Title: NCU07282 (RNA polymerase II degradation factor 1), Neurospora crassa

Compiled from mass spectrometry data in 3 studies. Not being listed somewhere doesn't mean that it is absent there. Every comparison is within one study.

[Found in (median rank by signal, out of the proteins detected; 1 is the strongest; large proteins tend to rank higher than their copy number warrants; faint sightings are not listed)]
  cultured cells — rank 660 of 3200 (2 studies, 660 to 670)
  conidia — rank 870 of 3600 (1 study)
  mycelium — rank 1200 of 3600 (1 study)